== DNA-directed RNA polymerases I and III subunit RPAC1 (POLR1C), Sus scrofa [A0A5G2R496] ==

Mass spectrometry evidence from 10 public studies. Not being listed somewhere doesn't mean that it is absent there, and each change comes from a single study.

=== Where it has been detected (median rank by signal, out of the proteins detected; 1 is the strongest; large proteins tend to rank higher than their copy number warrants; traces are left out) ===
* pancreatic ductal organoids; #1700 of 8300 (1 study)
* skeletal muscle; #1200 of 3000 (1 study)
* pancreas; #1900 of 6500 (2 studies, 1700 to 2100)
* IPEC-J2 cells; #1200 of 2000 (1 study)
* IPEC-J2 cells (Sus scrofa with Salmonella enterica); #1200 of 2100 (1 study)
* liver; #2100 of 5600 (1 study)
* longissimus dorsi muscle; #2700 of 5100 (1 study)
* lung; #3200 of 6100 (1 study)
* lung; #2800 of 4600 (1 study)
* anterior pituitary cells; #4200 of 6400 (1 study)